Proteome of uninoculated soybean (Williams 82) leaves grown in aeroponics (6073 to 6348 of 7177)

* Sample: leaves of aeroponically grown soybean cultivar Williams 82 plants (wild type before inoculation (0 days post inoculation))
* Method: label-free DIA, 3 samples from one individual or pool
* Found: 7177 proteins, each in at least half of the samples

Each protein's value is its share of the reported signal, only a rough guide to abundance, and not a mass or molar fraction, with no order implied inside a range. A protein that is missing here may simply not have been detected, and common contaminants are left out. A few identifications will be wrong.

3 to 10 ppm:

| id | name |
| --- | --- |
| A0A0R0EK66 | J domain-containing protein |
| A0A0R0FBV9 | Myb-like domain-containing protein |
| A0A0R0FT77 | BRO1 domain-containing protein |
| A0A0R0G4R1 | RRM domain-containing protein |
| A0A0R0G4R9 | UBX domain-containing protein |
| A0A0R0GCF0 | Uncharacterized protein |
| A0A0R0GLV9 | SAC domain-containing protein |
| A0A0R0GMD3 | Uncharacterized protein |
| A0A0R0GZG6 | CTLH domain-containing protein |
| A0A0R0H501 | RNA helicase |
| A0A0R0HA94 | RING-type domain-containing protein |
| A0A0R0HBW9 | Decapping nuclease |
| A0A0R0HFX9 | Protein HIRA |
| A0A0R0HSA7 | Pre-mRNA-processing protein 40C |
| A0A0R0HSY7 | ATP-dependent DNA ligase family profile domain-containing protein |
| A0A0R0HY16 | Short-chain dehydrogenase TIC 32, chloroplastic |
| A0A0R0I2H0 | DNA-directed RNA polymerase III subunit RPC3 |
| A0A0R0I336 | Uncharacterized protein |
| A0A0R0IEV6 | AT-hook motif nuclear-localized protein |
| A0A0R0IG58 | Peptidase M16 C-terminal domain-containing protein |
| A0A0R0IHY1 | PHD-type domain-containing protein |
| A0A0R0II26 | K Homology domain-containing protein |
| A0A0R0IIB1 | HMA domain-containing protein |
| A0A0R0ILN4 | MICOS complex subunit MIC60 |
| A0A0R0IQP1 | C2 DOCK-type domain-containing protein |
| A0A0R0J834 | RRM domain-containing protein |
| A0A0R0J924 | Polymerase nucleotidyl transferase domain-containing protein |
| A0A0R0J9W1 | SH3 domain-containing protein |
| A0A0R0JFP4 | Protein translocase subunit SecA |
| A0A0R0JMS4 | Uncharacterized protein |
| A0A0R0K0I4 | glucan endo-1,3-beta-D-glucosidase |
| A0A0R0K1Q3 | BZIP domain-containing protein |
| A0A0R0K2B2 | RimM N-terminal domain-containing protein |
| A0A0R0K7Z3 | histone acetyltransferase |
| A0A0R0KQ21 | Chromatin-remodeling ATPase INO80 |
| A0A0R0LBI4 | Protein FAR1-RELATED SEQUENCE |
| A0A0R0LDJ9 | Uncharacterized protein |
| A0A0R0LDY1 | ELYS-like domain-containing protein |
| A0A0R4J3X1 | Uncharacterized protein |
| A0A368UHE8 | Kinesin-like protein |
| A0A368UJF8 | Protein kinase domain-containing protein |
| ALDH2C1 | Aldehyde dehydrogenase domain-containing protein |
| C6SVZ1 | Uncharacterized protein |
| C6SXF6 | Defective in cullin neddylation protein |
| C6T003 | Ubiquitin-like domain-containing protein |
| C6TA24 | Ycf3-interacting protein 1, chloroplastic |
| C6TMC0 | Fe2OG dioxygenase domain-containing protein |
| CYP7 | Peptidyl-prolyl cis-trans isomerase |
| EDS5 | Protein DETOXIFICATION |
| GLYMA_01G001000 | Activator of Hsp90 ATPase AHSA1-like N-terminal domain-containing protein |
| GLYMA_01G006700 | Glutamate carboxypeptidase LAMP1 |
| GLYMA_01G024600 | Cyanobacterial aminoacyl-tRNA synthetase CAAD domain-containing protein |
| GLYMA_01G055500 | Uncharacterized protein |
| GLYMA_02G112200 | Isopentenyl phosphate kinase |
| GLYMA_02G140900 | H15 domain-containing protein |
| GLYMA_03G118400 | CCR4-NOT transcription complex subunit 1 |
| GLYMA_04G021300 | Thioredoxin-like fold domain-containing protein |
| GLYMA_04G026000 | DUF4005 domain-containing protein |
| GLYMA_04G245900 | Fe2OG dioxygenase domain-containing protein |
| GLYMA_05G041000 | RNA helicase |
| GLYMA_05G156900 | TOG domain-containing protein |
| GLYMA_06G126000 | RRM domain-containing protein |
| GLYMA_06G177600 | Phloem specific protein |
| GLYMA_06G240100 | Probable bifunctional methylthioribulose-1-phosphate dehydratase/enolase-phosphatase E1 |
| GLYMA_07G066800 | Mitogen-activated protein kinase |
| GLYMA_07G180100 | acetyl-CoA C-acyltransferase |
| GLYMA_08G160900 | ABC transporter domain-containing protein |
| GLYMA_08G194300 | RRM domain-containing protein |
| GLYMA_08G201000 | Paf1 complex subunit Cdc73 N-terminal domain-containing protein |
| GLYMA_09G025100 | 3-hydroxyisobutyrate dehydrogenase |
| GLYMA_10G067900 | IQ domain-containing protein IQM3 |
| GLYMA_11G037200 | Uncharacterized protein |
| GLYMA_11G090100 | Conserved oligomeric Golgi complex subunit 6 |
| GLYMA_12G113300 | 1,3-beta-glucan synthase |
| GLYMA_13G003000 | Lipase |
| GLYMA_13G089200 | Photolyase/cryptochrome alpha/beta domain-containing protein |
| GLYMA_15G016100 | Hydroxyphenylpyruvate reductase |
| GLYMA_15G017900 | ribonuclease Z |
| GLYMA_15G121400 | Uncharacterized protein |
| GLYMA_15G128400 | Glycolipid transfer protein domain-containing protein |
| GLYMA_17G019400 | Glycosyltransferase |
| GLYMA_17G053200 | ATP-dependent RNA helicase |
| GLYMA_17G108200 | Heparanase-like protein 3 |
| GLYMA_18G070500 | Chaperonin-like RbcX protein |
| GLYMA_18G074000 | peptidylprolyl isomerase |
| GLYMA_18G078000 | NB-ARC domain-containing protein |
| GLYMA_19G020300 | Transmembrane protein |
| GLYMA_19G187400 | Glycosyltransferase |
| GLYMA_20G218900 | Peptidase A1 domain-containing protein |
| I1J9F4 | amino-acid N-acetyltransferase |
| I1JAD6 | Uncharacterized protein |
| I1JBE2 | RNA helicase |
| I1JBJ9 | Endoglucanase |
| I1JK97 | Protein kinase domain-containing protein |
| I1JQ14 | FeS cluster biogenesis domain-containing protein |
| I1JUE0 | Cellulose synthase |
| I1JUZ1 | Tyrosine-protein kinase ephrin type A/B receptor-like domain-containing protein |
| I1JVJ8 | Tim44-like domain-containing protein |
| I1JYP3 | ACB domain-containing protein |
| I1KAX2 | AAA+ ATPase domain-containing protein |
| I1KD65 | ATP-dependent RNA helicase |
| I1KN20 | EF-hand domain-containing protein |
| I1KPL2 | AAA+ ATPase domain-containing protein |
| I1KRS7 | GTD-binding domain-containing protein |
| I1KTB5 | S-adenosylmethionine transporter |
| I1KYS8 | Translocation protein SEC62 |
| I1L8E9 | Dolichyl-diphosphooligosaccharide--protein glycosyltransferase subunit 2 |
| I1LCG9 | Pre-mRNA-processing factor 17 |
| I1LD03 | Dolichyl-diphosphooligosaccharide--protein glycosyltransferase subunit 1 |
| I1LZN4 | Homeobox protein knotted-1-like 3 |
| I1M033 | Uncharacterized protein |
| I1M9G1 | Homeobox protein knotted-1-like 3 |
| I1MLC2 | GRAM domain-containing protein |
| I1N1W5 | Cytochrome b561 and DOMON domain-containing protein |
| I1N8W8 | Protein FATTY ACID EXPORT 1, chloroplastic |
| I1NDG2 | Uncharacterized protein |
| I1NHC9 | Golgi to ER traffic protein 4 homolog |
| I1NHI7 | VHS domain-containing protein |
| I1NIF0 | DUF7046 domain-containing protein |
| I1NJ31 | AB hydrolase-1 domain-containing protein |
| I1NJ41 | Single-stranded DNA-binding protein |
| K7LFG5 | C3H1-type domain-containing protein |
| K7M8D7 | C2H2-type domain-containing protein |
| LOC100127429 | Sucrose-phosphate synthase |
| LOC100306294 | Uncharacterized protein |
| LOC100306656 | Bet v I/Major latex protein domain-containing protein |
| LOC100500426 | Small ribosomal subunit protein mS35 mitochondrial conserved domain-containing protein |
| LOC100500551 | Peptidase A1 domain-containing protein |
| LOC100500678 | Nascent polypeptide-associated complex subunit beta |
| LOC100527004 | DUF1990 domain-containing protein |
| LOC100527604 | Outer envelope membrane protein 7 |
| LOC100527885 | Fe2OG dioxygenase domain-containing protein |
| LOC100775952 | Transmembrane protein 245 |
| LOC100776352 | C2H2-type domain-containing protein |
| LOC100776819 | Myb-like domain-containing protein |
| LOC100776968 | N-acetyltransferase domain-containing protein |
| LOC100777157 | Spermidine hydroxycinnamoyl transferase |
| LOC100777342 | Galactose-1-phosphate uridyl transferase N-terminal domain-containing protein |
| LOC100778840 | Uncharacterized protein |
| LOC100778841 | Ultraviolet-B receptor UVR8-like |
| LOC100778913 | DNA topoisomerase |
| LOC100779640 | Purple acid phosphatase |
| LOC100780276 | Transmembrane 9 superfamily member |
| LOC100780360 | SLH domain-containing protein |
| LOC100780414 | FHA domain-containing protein |
| LOC100780431 | Serine hydrolase FSH domain-containing protein |
| LOC100780636 | Protein kinase domain-containing protein |
| LOC100781406 | guanylate kinase |
| LOC100782362 | Uncharacterized protein |
| LOC100782454 | Cytochrome P450 monooxygenase |
| LOC100782902 | 60S ribosomal protein L3 |
| LOC100784051 | GUN4-like domain-containing protein |
| LOC100784113 | Peptidase A1 domain-containing protein |
| LOC100784428 | AB hydrolase-1 domain-containing protein |
| LOC100784676 | 3-beta hydroxysteroid dehydrogenase/isomerase domain-containing protein |
| LOC100784710 | Gamma-tubulin complex component |
| LOC100785590 | Pectate lyase superfamily protein domain-containing protein |
| LOC100785701 | Polygalacturonase |
| LOC100785800 | MLO-like protein |
| LOC100786120 | Splicing factor 3A subunit 1 |
| LOC100786121 | C2H2-type domain-containing protein |
| LOC100786516 | Protein FAR1-RELATED SEQUENCE |
| LOC100786653 | NAD-dependent epimerase/dehydratase domain-containing protein |
| LOC100786994 | Uncharacterized protein |
| LOC100787121 | ATP citrate synthase |
| LOC100787129 | t-SNARE coiled-coil homology domain-containing protein |
| LOC100787896 | HP domain-containing protein |
| LOC100787907 | Benzyl alcohol O-benzoyltransferase |
| LOC100788420 | AAA+ ATPase domain-containing protein |
| LOC100788776 | Conserved oligomeric Golgi complex subunit 8 |
| LOC100788849 | Methyltransferase FkbM domain-containing protein |
| LOC100788892 | Protein kinase domain-containing protein |
| LOC100789181 | Pentacotripeptide-repeat region of PRORP domain-containing protein |
| LOC100789568 | SOUL heme-binding protein |
| LOC100789796 | Arf-GAP domain-containing protein |
| LOC100789851 | FG-GAP repeat-containing protein |
| LOC100790048 | Homeobox protein knotted-1-like 3 |
| LOC100790140 | Peptidase M20 dimerisation domain-containing protein |
| LOC100790567 | Hcy-binding domain-containing protein |
| LOC100790725 | Uncharacterized protein |
| LOC100790967 | Peptidase S59 domain-containing protein |
| LOC100791081 | ARID domain-containing protein |
| LOC100791096 | Dephospho-CoA kinase |
| LOC100791948 | Uncharacterized protein |
| LOC100792077 | Acyl-activating enzyme 1, peroxisomal |
| LOC100792560 | RRM domain-containing protein |
| LOC100792856 | peptidylprolyl isomerase |
| LOC100793600 | Uncharacterized protein |
| LOC100793862 | Reticulon-like protein |
| LOC100793949 | Mediator of RNA polymerase II transcription subunit 16 |
| LOC100794859 | RING-type E3 ubiquitin transferase |
| LOC100794881 | RRM domain-containing protein |
| LOC100795411 | UBX domain-containing protein |
| LOC100795579 | RING-type E3 ubiquitin transferase |
| LOC100795781 | AT-hook motif nuclear-localized protein |
| LOC100795806 | Uncharacterized protein |
| LOC100796211 | Protein kinase domain-containing protein |
| LOC100796508 | BSD domain-containing protein |
| LOC100797325 | RanBD1 domain-containing protein |
| LOC100797338 | Soyasaponin III rhamnosyltransferase |
| LOC100797528 | Fe2OG dioxygenase domain-containing protein |
| LOC100797754 | Delta(3)-Delta(2)-enoyl-CoA isomerase |
| LOC100798151 | Methionine aminopeptidase 2 |
| LOC100798233 | non-specific serine/threonine protein kinase |
| LOC100798304 | phosphatidate phosphatase |
| LOC100798788 | Strictosidine synthase conserved region domain-containing protein |
| LOC100799118 | Protein kinase domain-containing protein |
| LOC100799393 | DUF3082 domain-containing protein |
| LOC100800084 | S5 DRBM domain-containing protein |
| LOC100800367 | Cyclin delta-3 |
| LOC100800628 | Uncharacterized protein |
| LOC100800939 | Protein pelota homolog |
| LOC100800961 | Condensin complex subunit 1 C-terminal domain-containing protein |
| LOC100801303 | Glycosyltransferase |
| LOC100801465 | Peptide-N4-(N-acetyl-beta-glucosaminyl)asparagine amidase A |
| LOC100801952 | cyclin-dependent kinase |
| LOC100802728 | Protein kinase domain-containing protein |
| LOC100802768 | Protein kinase domain-containing protein |
| LOC100803804 | NAD(P)H dehydrogenase (quinone) |
| LOC100803823 | Uncharacterized protein |
| LOC100803880 | Ketoreductase domain-containing protein |
| LOC100804644 | TPX2 C-terminal domain-containing protein |
| LOC100804807 | ABC-type xenobiotic transporter |
| LOC100804873 | Bacterial surface antigen (D15) domain-containing protein |
| LOC100807583 | alpha-L-fucosidase |
| LOC100808584 | glucan endo-1,3-beta-D-glucosidase |
| LOC100808752 | ABC-type xenobiotic transporter |
| LOC100808859 | SAM-dependent MTase RsmB/NOP-type domain-containing protein |
| LOC100809800 | MHD domain-containing protein |
| LOC100810228 | Oxysterol-binding protein |
| LOC100810451 | Glucose-1-phosphate adenylyltransferase |
| LOC100810831 | Major facilitator superfamily (MFS) profile domain-containing protein |
| LOC100810929 | chitinase |
| LOC100810931 | AIG1-type G domain-containing protein |
| LOC100811169 | Macro domain-containing protein |
| LOC100811265 | Lysine ketoglutarate reductase trans-splicing related 1 |
| LOC100812010 | protein-serine/threonine phosphatase |
| LOC100812178 | Uncharacterized protein |
| LOC100812214 | Uncharacterized protein |
| LOC100812337 | Enoyl reductase (ER) domain-containing protein |
| LOC100812348 | Proteasome assembly chaperone 2 |
| LOC100812356 | AB hydrolase-1 domain-containing protein |
| LOC100812619 | Flavin-containing monooxygenase |
| LOC100812743 | Uncharacterized protein |
| LOC100812958 | PCI domain-containing protein |
| LOC100813179 | Aminopeptidase |
| LOC100813188 | GYF domain-containing protein |
| LOC100813374 | peptidylprolyl isomerase |
| LOC100813557 | Uncharacterized protein |
| LOC100814445 | RING-type domain-containing protein |
| LOC100814496 | Uncharacterized protein |
| LOC100815025 | Strictosidine synthase conserved region domain-containing protein |
| LOC100815027 | Kinesin motor domain-containing protein |
| LOC100815079 | Uncharacterized protein |
| LOC100815221 | AP-3 complex subunit delta |
| LOC100815839 | NusG-like N-terminal domain-containing protein |
| LOC100816693 | Kinesin motor domain-containing protein |
| LOC100816732 | Uncharacterized protein |
| LOC100816888 | Galactose oxidase-like Early set domain-containing protein |
| LOC100817131 | Kinesin motor domain-containing protein |
| LOC100817182 | Transcription factor |
| LOC100817530 | sulfate adenylyltransferase |
| LOC100818113 | SET domain-containing protein |
| LOC100818972 | HECT-type E3 ubiquitin transferase |
| LOC100819324 | Plasma membrane ATPase |
| LOC100819768 | Phosphomannomutase |
| LOC100819805 | glutathione transferase |
| LOC100820244 | J domain-containing protein |
| LOC100820538 | UGT79B130 |
| LOC100820567 | ZF-HD dimerization-type domain-containing protein |
| LOC102666284 | Ribokinase |
| LOC102669415 | Uncharacterized protein |
| LOC106797150 | BED-type domain-containing protein |
| ndhA | NAD(P)H-quinone oxidoreductase subunit 1, chloroplastic |
| NHX1 | Sodium/hydrogen exchanger |
| TIL | Temperature-induced lipocalin |